Homo sapiens Cannabinoid receptor 1 (CNR1) [P21554]

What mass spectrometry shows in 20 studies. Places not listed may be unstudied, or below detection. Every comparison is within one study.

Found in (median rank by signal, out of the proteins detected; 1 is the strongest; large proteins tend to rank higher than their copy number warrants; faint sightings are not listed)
cerebrospinal fluid | rank 670 of 1600 (2 studies, 540 to 800)
hippocampal graft (Homo sapiens with Mus musculus) | rank 2100 of 7600 (1 study)
temporal cortex | rank 2700 of 5300 (1 study)
cortical organoids | rank 2900 of 6100 (1 study)
iPSC-derived neurons | rank 3300 of 7500 (2 studies, 3200 to 3400)
substantia nigra | rank 2800 of 5000 (2 studies, 2200 to 3400)
hippocampus | rank 2800 of 4800 (1 study)
prefrontal cortex | rank 4100 of 8500 (1 study)
cerebral cortex | rank 3300 of 5500 (3 studies, 2400 to 3800)
pericytes | rank 4400 of 6500 (1 study)

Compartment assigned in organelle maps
plasma membrane | iNeurons

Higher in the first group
cortical organoids (IDMA medium) vs undifferentiated iPSCs — 10-week cortical organoids differentiated from human induced pluripotent stem cells vs human induced pluripotent stem cells (UCLiOO017-A-1 line) — quantified only in IDMA organoid (n=3)
cortical organoids (BrainPhys medium) vs undifferentiated iPSCs — 10-week cortical organoids differentiated from human induced pluripotent stem cells vs human induced pluripotent stem cells (UCLiOO017-A-1 line) — quantified only in BrainPhys organoid (n=3)
14 days of differentiation (PBS) vs undifferentiated — human neural stem cells differentiated in culture for 14 days vs human neural stem cells in culture — quantified only in PBS (n=3)
day 7 of neuronal induction vs undifferentiated iPSCs — human iPSC-derived cells carrying doxycycline-inducible NGN2, cultured feeder-free — quantified only in Day 7 neurons (n=3)
day 14 of neuronal induction vs undifferentiated iPSCs — human iPSC-derived cells carrying doxycycline-inducible NGN2, cultured feeder-free — quantified only in Day 14 neurons (n=3)
EZH2 inhibitor vs DMSO — human OCI-Ly7 diffuse large B cell lymphoma cells — 1.6x (n=4)

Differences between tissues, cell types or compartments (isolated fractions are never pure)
density fraction 7 (mitochondria-enriched EVs) vs fraction 4 (endo-lysosomal-enriched EVs) — extracellular vesicles isolated by density gradient from postmortem brain tissue of individuals with Alzheimer's disease — 2.7x lower (n=8)
density fraction 8 vs fraction 1 — extracellular vesicles isolated by density gradient from postmortem brain tissue of individuals with Alzheimer's disease — 5.9x lower (n=5)